**selD – Selenide, water dikinase, Escherichia coli [P16456]**

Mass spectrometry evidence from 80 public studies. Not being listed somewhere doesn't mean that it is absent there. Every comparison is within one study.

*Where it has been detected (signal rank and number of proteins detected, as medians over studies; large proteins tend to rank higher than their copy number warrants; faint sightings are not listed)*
cultured cells (Escherichia coli with Escherichia virus T7) [rank 360 of 2700 (1 study)]
cultured cells (Escherichia coli with Eggerthella lenta) [rank 260 of 1300 (1 study)]
biofilm [rank 460 of 2100 (2 studies, 410 to 510)]
cultured cells (Escherichia coli with Escherichia phage hildybeyeler) [rank 500 of 2400 (1 study)]
cultured cells [rank 430 of 1700 (66 studies, middle half 340 to 490)]
cultured cells (Escherichia coli with Piromyces finnis) [rank 450 of 1600 (1 study)]
adhered cells [rank 420 of 1000 (1 study)]
SNU-C5 cells (Homo sapiens with Escherichia coli) [rank 5700 of 9100 (1 study)]

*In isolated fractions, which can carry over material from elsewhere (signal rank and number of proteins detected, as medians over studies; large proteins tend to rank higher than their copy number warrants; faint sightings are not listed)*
cultured cells, membranes [rank 290 of 1300 (1 study)]
cultured cells, membrane vesicles [rank 340 of 1500 (1 study)]
cultured cells, inclusion bodies [rank 320 of 1100 (1 study)]
cultured cells, membrane vesicles, gradient fraction 10 [rank 320 of 1100 (1 study)]
cultured cells, membrane vesicles, gradient fraction 8 [rank 430 of 2000 (1 study)]
culture medium (Escherichia phage lambda with Escherichia coli) [rank 380 of 1500 (1 study)]
cultured cells, membrane vesicles, gradient fraction 11 [rank 440 of 1900 (1 study)]
cultured cells, insoluble fraction [rank 480 of 1900 (1 study)]
cultured cells, soluble fraction [rank 590 of 2100 (1 study)]
cultured cells, protein aggregates [rank 700 of 2400 (1 study)]

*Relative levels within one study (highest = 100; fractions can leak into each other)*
fractions of cultured cells: membrane vesicles, gradient fraction 8 100, membrane vesicles 99, membrane vesicles, gradient fraction 11 87, membrane vesicles, gradient fraction 10 73, down to membrane vesicles, gradient fraction 3 38

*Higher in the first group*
Escherichia coli K12 cells recovered from titanium discs after 24 h; nanopillar surface NW-850-5 vs smooth titanium control surface: 1.8x (n=3)
Escherichia coli K-12 cells growing in LB; 90 min outgrowth vs stationary phase (0 min): 3x (n=2)
OOPS interphase (protein-RNA adducts) from UV-cross-linked Escherichia coli K-12 DH5α cells grown in M9LB medium; early stationary phase vs exponential phase: 1.5x (n=3)
Escherichia coli K-12 MG1655 cells grown in Gutnick minimal medium and nitrogen-starved for 24 h; hfq deletion vs wild type: 1.3x (n=3)
human SNU-C5 colorectal cancer cells; EPEC-0 infection (2 h) vs uninfected: 14x (n=2)
human SNU-C5 colorectal cancer cells; EPEC-1 infection (2 h) vs uninfected: 79x (n=2)
human SNU-C5 colorectal cancer cells; EPEC-2 infection (2 h) vs uninfected: 53x (n=2)
human SNU-C5 colorectal cancer cells; EPEC-1 TirAA infection (2 h) vs uninfected: 95x (n=2)

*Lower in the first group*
Escherichia coli cells; pta mutant vs wild type: 1.5x (n=3)
Escherichia coli ATCC 25922 grown to early stationary phase in Mueller-Hinton broth; nitroxoline-resistant mutant M10 vs wild type: 1.9x (n=4)

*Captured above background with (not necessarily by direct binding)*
probe-labelled Escherichia coli K-12 cells, avidin pull-down; probe A-PM-P2 50 µM vs DMSO: 2.4x (n=4)
photoaffinity probe streptavidin pull-downs from Escherichia coli K-12 lysate; phosphohistidine analog probe pull-down vs methyl control probe pull-down: 2.9x (n=3)

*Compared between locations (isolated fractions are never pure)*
Escherichia coli K-12 MG1655 cells grown in LB to early stationary phase; Tris/SDS-soluble fraction vs Tris-soluble fraction: 1.7x higher (n=3)